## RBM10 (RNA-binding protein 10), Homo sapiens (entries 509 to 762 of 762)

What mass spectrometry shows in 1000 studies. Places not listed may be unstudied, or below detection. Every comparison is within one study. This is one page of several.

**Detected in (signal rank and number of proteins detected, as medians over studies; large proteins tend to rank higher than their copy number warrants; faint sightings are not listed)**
  colorectal tumor; rank 2500 of 5100 (4 studies, 2100 to 3700)
  iPSC-derived dopaminergic neurons; rank 3300 of 8800 (1 study)
  pheochromocytoma cells; rank 2100 of 3600 (1 study)
  germinal vesicle oocytes; rank 2700 of 6000 (1 study)
  KURAMOCHI cells; rank 2500 of 5100 (1 study)
  bronchial epithelial cells (Homo sapiens with Severe acute respiratory syndrome coronavirus 2); rank 2600 of 5400 (1 study)
  iPSC-derived midbrain dopaminergic neurons; rank 2900 of 6800 (2 studies, 2300 to 3500)
  HFF-1 cells (Homo sapiens with Human betaherpesvirus 5); rank 2500 of 5100 (1 study)
  liver spheroids; rank 2700 of 5900 (1 study)
  SU-DIPGXIII cells; rank 1800 of 2600 (1 study)
  HFF-1 cells (Homo sapiens with Monkeypox virus); rank 1900 of 3000 (1 study)
  glioblastoma primary cells; rank 2000 of 3200 (1 study)
  vertebra; rank 2700 of 5700 (1 study)
  exocrine pancreas; rank 2700 of 5800 (2 studies)
  BT40 cells; rank 2400 of 4600 (1 study)
  bladder cancer cell lines; rank 2500 of 4900 (1 study)
  kidney tubules; rank 2500 of 5000 (1 study)
  CuFi-5 cells; rank 2200 of 3700 (1 study)
  HMEC-1 cells; rank 2100 of 3300 (1 study)
  HSC-6 cells; rank 2000 of 3200 (1 study)
  N/TERT keratinocytes; rank 2500 of 4700 (1 study)
  fibroblasts (Homo sapiens with human cytomegalovirus); rank 2900 of 6600 (1 study)
  intestinal organoid monolayers (Homo sapiens with microbial community); rank 2900 of 6300 (1 study)
  Patu-T cells; rank 1900 of 2800 (1 study)
  pancreatic tumor epithelium; rank 2100 of 3200 (1 study)
  blood neutrophils; rank 2500 of 4500 (3 studies, 2300 to 2700)
  aortic smooth muscle cells; rank 2700 of 5300 (1 study)
  Huh7 xenograft tumor (Homo sapiens with Mus musculus); rank 2400 of 4400 (1 study)
  colorectal cancer organoids; rank 2900 of 6300 (2 studies, 2100 to 3700)
  HBEC3-KT cells; rank 2500 of 4600 (1 study)
  cerebellum; rank 2100 of 3300 (1 study)
  blood outgrowth endothelial cells; rank 3400 of 8300 (1 study)
  craniopharyngioma; rank 2700 of 5300 (1 study)
  transplanted colon organoids; rank 2500 of 4700 (1 study)
  NIH:OVCAR-3 cells; rank 2600 of 4900 (1 study)
  ChiPS4 cells; rank 2300 of 3900 (1 study)
  NCI-H1650 cells; rank 2200 of 3300 (1 study)
  IMR-90 cells; rank 3200 of 7500 (1 study)
  H4 neuroglioma cells; rank 2200 of 3500 (1 study)
  exocrine pancreas parenchyma; rank 2900 of 5900 (1 study)
  bile duct; rank 2600 of 4600 (1 study)
  CaOV3 cells; rank 2700 of 5000 (1 study)
  SCC61 cells; rank 2200 of 3300 (1 study)
  prefrontal cortex; rank 3500 of 8500 (1 study)
  adipose-derived stem cells; rank 2100 of 3100 (1 study)
  JSQ-3 cells; rank 2200 of 3300 (1 study)
  451Lu cells; rank 2400 of 4000 (1 study)
  breast; rank 3100 of 6600 (2 studies, 1300 to 4900)
  jejunal enteroids; rank 3200 of 6700 (1 study)
  brain; rank 3000 of 5700 (2 studies, 2700 to 3200)
  liver sinusoidal endothelial cells; rank 3200 of 6800 (1 study)
  synovial fibroblasts; rank 2500 of 4100 (2 studies, 1200 to 3800)
  kidney tubulointerstitium; rank 3200 of 6800 (1 study)
  umbilical vein endothelial cells; rank 3000 of 5900 (3 studies, 2200 to 3300)
  oral squamous cell carcinoma; rank 2700 of 4600 (1 study)
  NCI-H2030 cells; rank 3000 of 5600 (2 studies, 2800 to 3200)
  pancreatic islets; rank 2700 of 4700 (3 studies, 1700 to 3000)
  THP-1 cells (Homo sapiens with Semliki Forest virus); rank 2800 of 4900 (1 study)
  honeycomb cyst airway; rank 2400 of 3500 (1 study)
  colon goblet cells; rank 3300 of 6800 (1 study)
  jejunal mucosa; rank 3300 of 6400 (1 study)
  thoracic aorta; rank 3400 of 6800 (1 study)
  skin fibroblasts; rank 2800 of 4400 (5 studies, 1100 to 3200)
  mammary epithelial and breast cancer cell lines; rank 2800 of 4300 (1 study)
  epidermis of skin equivalent; rank 2500 of 3700 (1 study)
  intestinal epithelial cell monolayers; rank 3100 of 5500 (1 study)
  C-28/I2 cells; rank 2600 of 3800 (1 study)
  hepatic stellate cells; rank 3400 of 6400 (1 study)
  organotypic epidermis; rank 3500 of 6700 (1 study)
  skin; rank 3100 of 5000 (4 studies, 2100 to 3500)
  colon mucosa; rank 3000 of 4600 (2 studies, 2600 to 3300)
  HFFF2 cells (Homo sapiens with Human betaherpesvirus 5); rank 3700 of 6800 (1 study)
  143B cells; rank 3000 of 4500 (1 study)
  dental pulp stem cells; rank 2900 of 4400 (1 study)
  synovial membrane; rank 3700 of 7000 (1 study)
  neutrophils; rank 3200 of 5000 (1 study)
  jejunal enterocytes; rank 3600 of 6200 (1 study)
  bone marrow mesenchymal stromal cells; rank 3500 of 5800 (1 study)
  HFFF2 cells; rank 3800 of 6700 (1 study)
  microglia; rank 4000 of 7200 (1 study)
  skin organoid epidermis; rank 4000 of 7100 (1 study)
  placenta barrier model; rank 4200 of 7000 (1 study)
  white matter; rank 4300 of 6900 (1 study)
  pelvis; rank 3800 of 5400 (1 study)
  hippocampal graft (Homo sapiens with Mus musculus); rank 4700 of 7600 (1 study)

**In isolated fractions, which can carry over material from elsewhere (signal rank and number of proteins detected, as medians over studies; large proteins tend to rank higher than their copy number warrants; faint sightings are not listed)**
  HAP1 cells, nucleus; rank 160 of 2400 (1 study)
  HEK293 cells, chromatin; rank 270 of 4500 (1 study)
  Huh7 cells, nucleus; rank 290 of 4200 (1 study)
  PC-3 cells, extracellular vesicles; rank 290 of 3600 (1 study)
  U2OS cells, microtubule-enriched residue; rank 260 of 2800 (1 study)
  HEK293F cells, nucleus; rank 390 of 5100 (1 study)
  REH cells, nucleus; rank 210 of 1400 (1 study)
  Jurkat cells, nucleus; rank 280 of 1900 (1 study)
  KBM-7 cells, chromatin; rank 400 of 3200 (1 study)
  fibroblasts, nucleus (Homo sapiens with Murine respirovirus); rank 720 of 6600 (1 study)
  BEAS-2B cells, nucleus; rank 530 of 3600 (1 study)
  HCT116 cells, nucleus; rank 460 of 2700 (3 studies, 450 to 1200)
  U2OS cells, chromatin; rank 580 of 3600 (2 studies, 280 to 880)
  HL-60 cells, nucleus; rank 350 of 1300 (1 study)
  fibroblasts, nucleus; rank 820 of 6600 (1 study)
  KU812 cells, RNA-binding proteome; rank 380 of 1400 (1 study)
  HEK293 cells, Sarkosyl-soluble fraction; rank 600 of 3300 (1 study)
  HBEC34-KT cells, culture medium; rank 750 of 5000 (1 study)
  RPE1 cells, chromatin; rank 760 of 4600 (1 study)
  U2OS cells, nucleus; rank 550 of 2300 (2 studies, 480 to 620)
  SU-DHL-5 cells, chromatin; rank 690 of 3400 (1 study)
  HEK293 cells, nucleoplasm; rank 770 of 3700 (2 studies, 750 to 790)
  foreskin fibroblasts, nucleus; rank 930 of 4500 (1 study)
  K562 cells, NP-40-soluble fraction; rank 1000 of 5400 (1 study)
  fetal cortex cerebroids, soluble ECM fraction; rank 780 of 2800 (1 study)
  LNCaP cells, extracellular vesicles; rank 940 of 3800 (1 study)
  MDA-MB-231 cells, nucleus; rank 1100 of 4600 (1 study)
  HEK293T cells, microsomes; rank 1300 of 6400 (1 study)
  LS1034 cells, culture medium; rank 1300 of 5700 (1 study)
  rhabdomyosarcoma cells, membranes; rank 1100 of 4500 (1 study)
  naive pluripotent stem cells, chromatin; rank 1400 of 5600 (1 study)
  Huh7 cells, cytoplasm; rank 1600 of 5700 (1 study)
  IMR-90 cells, insoluble fraction; rank 2000 of 7300 (1 study)
  engineered vascular tissue, ECM-enriched extract (guanidine); rank 2100 of 7800 (1 study)

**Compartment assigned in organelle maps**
  nucleus; U2OS cells, NCI-H1568 cells, NCI-H1975 cells, NCI-H727 cells, liver, HEK293 cells, THP-1 cells, CFBE41o- cells

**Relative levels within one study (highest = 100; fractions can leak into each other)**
  bone cancer cell lines 100, prostate cancer cell lines 87, autonomic ganglia cancer cell lines 85, haematopoietic and lymphoid cancer cell lines 83, down to thyroid cancer cells 39
  RS4;11 cells 100, NB4 cells 95, UT-7 cells 93, SIG-M5 cells 88, down to HL-60 cells 43
  RPMI-7951 cells 100, A375 cells 77, SK-MEL-1 cells 54, SH-4 cells 52, down to G-361 cells 49
  HLE cells 100, HLF cells 99, Huh7 cells 94, HuH-1 cells 89, down to SNU-182 cells 47
  K562 cells 100, A431 cells 91, Jurkat cells 89, MCF7 cells 77, down to NCI-H1975 cells 7
  MIA PaCa-2 cells 100, SW1990 cells 89, Panc 10.05 cells 83, HPAC cells 68, down to PANC-1 cells 51
  HLE cells 100, HLF cells 99, Huh7 cells 94, HuH-1 cells 90, down to SNU-182 cells 47
  GIN28 cells 100, GIN8 cells 88, GIN31 cells 75, astrocytes 38
  fractions of neural stem cells: nucleus 100, whole 60, cytosol 50

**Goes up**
  primary human brain astrocytes cultured from healthy cortical tissue; SARS-CoV-2 infection vs mock: 1.4x (n=3)
  primary human brain astrocytes cultured from healthy cortical tissue; HIV-1 and SARS-CoV-2 co-infection vs mock: 1.7x (n=3)
  primary chronic lymphocytic leukemia B cells from peripheral blood of patients, cultured ex vivo; 48 h after BCR stimulation vs before stimulation: 1.7x (n=6)
  human HT-29 colorectal adenocarcinoma cells; 50 µM mitragynine (24 h) vs DMSO vehicle: 1.5x (n=5)
  H9 human embryonic stem cells differentiating into induced neurons by NGN2 induction; day 10 vs day 0 of neuronal differentiation: 1.4x (n=2)
  H9 human embryonic stem cells differentiating into induced neurons by NGN2 induction; day 12 vs day 0 of neuronal differentiation: 1.5x (n=2)
  human induced pluripotent stem cells 201B7 vs human dermal fibroblasts HDF1388 in culture; iPSC 201B7 vs parental dermal fibroblasts: quantified only in iPSC (n=3)
  human NGN3-inducible iPSC-derived neurons (NGN3m line) differentiated in culture; day 5 vs day 0 of doxycycline-induced NGN3 differentiation: 1.6x (n=3)
  liver tissue from patients with hepatocellular carcinoma; hepatocellular carcinoma tumor vs adjacent non-tumor tissue: 2.8x (n=124)
  early-stage non-small cell lung cancer tumours; large cell neuroendocrine carcinoma vs adenocarcinoma: 1.4x (n=10)
  neural progenitor cells differentiated from human induced pluripotent stem cells vs human induced pluripotent stem cells; neural progenitor cells vs pluripotent stem cells: 3.1x (n=6)

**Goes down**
  human 22Rv1 prostate cancer cells; PeS-9 (4 µM, 48 h) vs DMSO vehicle: 1.8x (n=3)
  human A549 lung carcinoma cells (lysate); actinomycin D + nutlin-3a vs untreated: 1.5x (n=3)
  10-week cortical organoids differentiated from human induced pluripotent stem cells vs human induced pluripotent stem cells (UCLiOO017-A-1 line); cortical organoids (IDMA medium) vs undifferentiated iPSCs: 2.2x (n=3)
  10-week cortical organoids differentiated from human induced pluripotent stem cells vs human induced pluripotent stem cells (UCLiOO017-A-1 line); cortical organoids (BrainPhys medium) vs undifferentiated iPSCs: 16x (n=3)
  normal human dermal fibroblasts cultured in vitro; conversion into adipocyte-like cells vs non-converted fibroblasts: 7.8x (n=6)
  human neocortex-derived neuroepithelial stem cell cultures; 90 days of differentiation vs undifferentiated stem cells: 1.7x (n=3)
  adipocytes differentiated in culture from stromal vascular fraction cells of human subcutaneous adipose tissue; rosiglitazone vs solvent control: 1.5x (n=7)
  human HCC827 lung adenocarcinoma cells; gefitinib-resistant HCC827/GR vs parental HCC827: 1.6x (n=3)
  human HEK293T cells; MG132 vs DMSO in cysteine-free medium: 1.6x (n=4)
  CD34-positive hematopoietic stem cells from mobilized peripheral blood of healthy donors, expanded in vitro; 14 days on 3D PDMS scaffolds vs day 0: 1.6x (n=4)
  human HL-60 acute myeloid leukemia cells; venetoclax-azacitidine resistant subline vs parental: 1.6x (n=4)
  human hTERT RPE-1 retinal pigment epithelial cells; ionizing radiation-induced senescence vs proliferating cells: 2x (n=4)
  NP-40-insoluble fraction of human IMR90 lung fibroblasts; replicative senescent vs proliferative: 1.6x (n=4)
  NP-40-insoluble fraction of human IMR90 lung fibroblasts; replicative senescent vs proliferative, both ATP-supplemented: 1.5x (n=4)
  human hiPSC-derived Ngn2-induced neurons vs human hiPSCs; Ngn2-induced neurons (18 days) vs hiPSCs: 1.6x (n=2)
  human iPSC-derived NGN2-induced glial-free excitatory neurons (igNeurons) differentiated from iPSCs; day 40 neurons vs undifferentiated iPSCs: 2.4x (n=3)
  human H9 embryonic stem cell-derived induced neurons at day 20 of differentiation; ATG12 knockout vs wild type: 1.3x (n=4)
  human iPSC-derived cells carrying doxycycline-inducible NGN2, cultured feeder-free; day 14 of neuronal induction vs undifferentiated iPSCs: 1.6x (n=3)
  human iPSC-derived cardiomyocytes; day 60 vs day 5 of maturation, cTnC D65A mutant: 6.3x (n=3)
  human iPSC-derived endothelial cells vs human induced pluripotent stem cells; iPSC-derived endothelial cells (day 21) vs undifferentiated iPSCs: 2.2x (n=3)
  human Ff-I01 iPSCs differentiated into hepatocyte-like cells in 2D culture; day 21 of differentiation vs day 0 iPSCs: 1.6x (n=3)
  NP-40-soluble proteins of human K562 cells; heat shock (0 h recovery) vs mock shock: 1.3x (n=3)
  human LNCaP prostate cancer cells grown as 3D organoids in matrix; apalutamide-resistant vs parental: 1.5x (n=4)
  human MDA-MB-231 breast cancer cells; palbociclib (7 days) vs DMSO, in serum-containing medium: 1.6x (n=2)
  human MDA-MB-231 breast cancer cells; palbociclib (7 days) vs DMSO, serum-free medium for the last 24 h: 1.4x (n=3)
  human OV231 ovarian cancer cells; wheldone (1 µM, 24 h) vs DMSO: 1.7x (n=3)
  human high-grade serous ovarian cancer cells; BCL2 inhibitor (72 h) vs DMSO: 1.5x (n=3)
  human PaTu-8902 pancreatic cancer cells; 5 uM brequinar (7 days) vs DMSO: 1.5x (n=3)
  primary proximal tubular epithelial cells cultured from human kidney; hypoxia (1% O2, 24 h) vs normoxia (20% O2, 24 h): 1.5x (n=3)
  human ReNcell neural stem cells differentiated into neurons; day 8 vs day 0 of neuronal induction, 2D culture: 1.4x (n=2)
  human ReNcell neural stem cells differentiated into neurons; day 18 vs day 0 of neuronal induction, 2D culture: 1.6x (n=2)
  human ReNcell neural stem cells differentiated into neurons; day 8 vs day 0 of neuronal induction, 3D culture: 1.4x (n=2)
  human ReNcell neural stem cells differentiated into neurons; day 18 vs day 0 of neuronal induction, 3D culture: 1.7x (n=2)
  human RPE1 cells arrested in G1 with palbociclib; palbociclib 6 days vs 2 days: 1.4x (n=3)
  tissue-engineered human veins; reconditioning with whole blood vs decellularized: 1.7x (n=15)
  human WI-38 fibroblast cells; aging vs control: 2.2x

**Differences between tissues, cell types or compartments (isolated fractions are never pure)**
  Homo sapiens; embryonal carcinoma cells vs foreskin fibroblasts: 2.5x higher (n=3)
  Homo sapiens A549 cells; late vs early endosomes, infected without amphotericin B: 1.6x lower (n=3)
  Homo sapiens CD4+ T cells; nucleus vs cytosol, resting cells: 6.8x higher (n=3)
  cortical brain tissue of healthy adult humans; isolated cerebral vessels vs bulk cortical tissue: 5.1x higher (n=4)
  Homo sapiens cultured cells; nucleus vs cytoplasm in mock-infected cells: 88x higher (n=4)
  Homo sapiens; embryonic stem cells vs foreskin fibroblasts: 2.2x higher (n=3)
  Homo sapiens; foreskin fibroblasts vs HS980 embryonic stem cells: 1.4x lower (n=3)
  Homo sapiens foreskin fibroblasts; nuclear vs cytoplasmic fraction, mock-infected: 5.7x higher (n=3)
  Homo sapiens HEK293F cells; nuclear fraction vs cytoplasmic fraction: 21x higher (n=4)
  Homo sapiens; HepG2 cells vs PH5CH hepatocytes: 1.6x lower (n=3)
  Homo sapiens; HUVECs vs iPSCs: 2.6x lower (n=3)
  Homo sapiens iPSC-derived cortical neurons; neurites vs somata, wild-type ZNF804A: 2.4x lower (n=5)
  Homo sapiens; KURAMOCHI vs OVSAHO cells: 1.6x lower (n=6)
  sorted cells of the IDH1-mutant astrocytoma-derived line LGG275 after growth factor withdrawal; CD44-negative GLAST-negative oligodendrocyte-like cells vs CD44-positive GLAST-positive astrocyte-like cells: 1.7x higher (n=3)
  human neural stem cells; nucleus vs whole cell input: 1.7x higher (n=4)
  human neural stem cells; nucleus vs cytosol: 2x higher (n=4)

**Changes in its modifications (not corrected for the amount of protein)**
  K13 acetylation (P98175-5): human JJN3 multiple myeloma cells; KANSL2 knockout vs wild type: 1.5x higher (n=4)
  S115 phosphorylation (P98175-5): human pluripotent stem cells differentiating into cerebral organoids; 4 days vs 0 min of differentiation: 1.9x higher (n=4)
  S126 phosphorylation (P98175-5): human A549-ACE2 cells; SARS-CoV-2 infection (24 h) vs mock: 1.8x higher (n=3)
  S4 phosphorylation (A0A0A0MR66): human OVCAR5 ovarian cancer cells; cisplatin for 24 h vs untreated, V5 control cells: 1.7x lower (n=4)
  S4 phosphorylation (A0A0A0MR66): human OVCAR5 ovarian cancer cells; cisplatin for 24 h vs untreated, V5-CT45 cells: 2.1x lower (n=4)
  S50 phosphorylation (P98175): human MIA PaCa-2 pancreatic cancer cells; MRTX1257 (24 h) vs DMSO: 1.4x higher (n=4)
  S50 phosphorylation (P98175): human retinal pigment epithelial cells; USP7 inhibitor (2 h) vs untreated: 1.4x higher (n=3)
  S50 phosphorylation (P98175): human retinal pigment epithelial cells; USP7 inhibitor (4 h) vs untreated: 1.4x higher (n=2)
  S531 phosphorylation (P98175): human cardiac myocytes (HCM) in culture; 10% serum (10 min) vs untreated: 3x higher (n=4)
  S531 phosphorylation (P98175): human DLD-1 cells; 10% serum (10 min) vs untreated: 1.9x higher (n=4)
  S531 phosphorylation (P98175): human HaCaT cells; 10% serum (10 min) vs untreated: 1.5x higher (n=4)
  S57 phosphorylation (P98175-5): human PANC-1 pancreatic carcinoma cells; vvDD-IL2 vaccinia virus infection vs mock: 1.3x higher (n=4)
  S60 phosphorylation (P98175): human 5637 bladder cancer cells; hypoxia and glucose deprivation vs normoxia and glucose-replete: 4.1x higher (n=3)
  S60 phosphorylation (P98175): human SW-480 colorectal adenocarcinoma cells; LB-100 (4 µM, 12 h) vs untreated: 2.2x lower (n=4)
  S61 phosphorylation (P98175): human 5637 bladder cancer cells; hypoxia and glucose deprivation vs normoxia and glucose-replete: 3.1x higher (n=3)
  S61 phosphorylation (P98175): human SW-480 colorectal adenocarcinoma cells; LB-100 (4 µM, 12 h) vs untreated: 4.4x lower (n=4)
  S687 phosphorylation (P98175): human retinal pigment epithelial cells; USP7 inhibitor (4 h) vs untreated: 1.7x higher (n=2)
  S687 phosphorylation (P98175): human retinal pigment epithelial cells; okadaic acid vs untreated: 3.8x higher (n=3)
  S710 phosphorylation (P98175): human cardiac myocytes (HCM) in culture; 10% serum (10 min) vs untreated: 39x lower (n=4)
  S710 phosphorylation (P98175): human retinal pigment epithelial cells; USP7 inhibitor (4 h) vs untreated: 1.8x higher (n=2)
  S710 phosphorylation (P98175): human retinal pigment epithelial cells; okadaic acid vs untreated: 1.4x higher (n=3)
  S710 phosphorylation (P98175): human RPE1 epithelial cells; DYRK1B-SFB overexpression (doxycycline, 36 h) vs DYRK1B control line: 1.3x higher (n=2)
  S710 phosphorylation (P98175): human RPE-1 retinal pigment epithelial cells; DYRK1A(WT)-SFB overexpression vs parental: 2x higher (n=4)
  S710 phosphorylation (P98175): human RPE-1 retinal pigment epithelial cells; kinase-dead DYRK1A(K188R)-SFB vs wild-type DYRK1A-SFB overexpression: 2.1x lower (n=4)
  S718 phosphorylation (P98175): differentiated human SGBS adipocytes at day 12; 2 µM rosiglitazone vs solvent control: quantified only in rosiglitazone (n=4)
  S718 phosphorylation (P98175): differentiated human SGBS adipocytes at day 12 vs human SGBS preadipocytes; differentiated adipocytes (solvent) vs preadipocytes: quantified only in preadipocytes (n=4)
  S723 phosphorylation (P98175): human retinal pigment epithelial cells; okadaic acid vs untreated: 1.3x lower (n=3)
  S723 phosphorylation (P98175): differentiated human SGBS adipocytes at day 12; 2 µM rosiglitazone vs solvent control: quantified only in rosiglitazone (n=4)
  S723 phosphorylation (P98175): differentiated human SGBS adipocytes at day 12 vs human SGBS preadipocytes; differentiated adipocytes (solvent) vs preadipocytes: quantified only in preadipocytes (n=4)
  S733 phosphorylation (P98175): human retinal pigment epithelial cells; okadaic acid vs untreated: 1.3x lower (n=3)
  S736 phosphorylation (P98175): human MIA PaCa-2 pancreatic cancer cells; MRTX1257 (24 h) vs DMSO: 1.7x higher (n=4)
  S736 phosphorylation (P98175): human retinal pigment epithelial cells; USP7 inhibitor (2 h) vs untreated: 1.6x lower (n=3)
  S736 phosphorylation (P98175): human retinal pigment epithelial cells; USP7 inhibitor (4 h) vs untreated: 1.7x lower (n=2)
  S736 phosphorylation (P98175): human retinal pigment epithelial cells; okadaic acid vs untreated: 1.9x lower (n=3)
  S738 phosphorylation (P98175): human retinal pigment epithelial cells; USP7 inhibitor (2 h) vs untreated: 1.6x lower (n=3)
  S738 phosphorylation (P98175): human retinal pigment epithelial cells; USP7 inhibitor (4 h) vs untreated: 1.7x lower (n=2)
  S738 phosphorylation (P98175): human retinal pigment epithelial cells; okadaic acid vs untreated: 1.9x lower (n=3)
  S738 phosphorylation (P98175): human SW837 colorectal cancer cells; MRTX1257 (72 h) vs DMSO: 2.4x higher (n=4)
  S788 phosphorylation (A0A0A0MR66): human 59M ovarian cancer cells; CT45 siRNA vs control siRNA, untreated: 1.6x lower (n=4)
  S788 phosphorylation (A0A0A0MR66): human 59M ovarian cancer cells; CT45 siRNA vs control siRNA, carboplatin: 2x lower (n=4)
  S788 phosphorylation (A0A0A0MR66): human OVCAR5 ovarian cancer cells; cisplatin for 24 h vs untreated, V5-CT45 cells: 1.5x lower (n=4)
  S788 phosphorylation (P98175-5): human pluripotent stem cells differentiating into cerebral organoids; 8 days vs 0 min of differentiation: 1.3x higher (n=4)
  S797 phosphorylation (P98175): human retinal pigment epithelial cells; USP7 inhibitor (2 h) vs untreated: 1.4x higher (n=3)
  S797 phosphorylation (P98175): human retinal pigment epithelial cells; USP7 inhibitor (4 h) vs untreated: 1.7x higher (n=2)
  S797 phosphorylation (P98175): human retinal pigment epithelial cells; okadaic acid vs untreated: 1.5x higher (n=3)
  S801 phosphorylation (A0A0A0MR66): human OVCAR5 ovarian cancer cells; cisplatin for 24 h vs untreated, V5 control cells: 2.9x higher (n=4)
  S801 phosphorylation (A0A0A0MR66): human OVCAR5 ovarian cancer cells; cisplatin for 24 h vs untreated, V5-CT45 cells: 3.9x higher (n=4)
  S801 and/or S803 phosphorylation (A0A0A0MR66): human 59M ovarian cancer cells; CT45 siRNA vs control siRNA, carboplatin: 1.9x higher (n=4)
  S803 phosphorylation (A0A0A0MR66): human OVCAR5 ovarian cancer cells; cisplatin for 24 h vs untreated, V5 control cells: 3x higher (n=4)
  S803 phosphorylation (A0A0A0MR66): human OVCAR5 ovarian cancer cells; cisplatin for 24 h vs untreated, V5-CT45 cells: 3.9x higher (n=4)
  S845 phosphorylation (P98175): human BT-474 cells; 10% serum (10 min) vs untreated: 2.6x lower (n=4)
  S845 phosphorylation (P98175): human cardiac myocytes (HCM) in culture; 10% serum (10 min) vs untreated: 2.2x lower (n=4)
  S845 phosphorylation (P98175): human DLD-1 cells; 10% serum (10 min) vs untreated: 1.7x lower (n=4)
  S845 phosphorylation (P98175): human ML-1 cells; 10% serum (10 min) vs untreated: 1.9x lower (n=4)
  S845 phosphorylation (P98175): human retinal pigment epithelial cells; USP7 inhibitor (2 h) vs untreated: 1.4x higher (n=3)
  S845 phosphorylation (P98175): human retinal pigment epithelial cells; USP7 inhibitor (4 h) vs untreated: 2.7x higher (n=2)
  S845 phosphorylation (P98175): human retinal pigment epithelial cells; okadaic acid vs untreated: 3.1x higher (n=3)
  S89 phosphorylation (P98175): human Jurkat T cells; activation for 18 h vs unstimulated: 1.9x higher (n=3)
  S89 phosphorylation (P98175): human retinal pigment epithelial cells; okadaic acid vs untreated: 1.3x lower (n=3)
  S89 phosphorylation (P98175): human RPE-1 retinal pigment epithelial cells; kinase-dead DYRK1A(K188R)-SFB vs wild-type DYRK1A-SFB overexpression: 1.7x lower (n=4)
  S910 phosphorylation (P98175-5): human BL-2 Burkitt lymphoma cells; 30 min anti-IgM stimulation vs unstimulated, both with DMSO solvent: 1.6x lower (n=2)
  T174 phosphorylation (P98175-5): human PANC-1 pancreatic carcinoma cells; vvDD-IL2 vaccinia virus infection vs mock: 1.6x lower (n=4)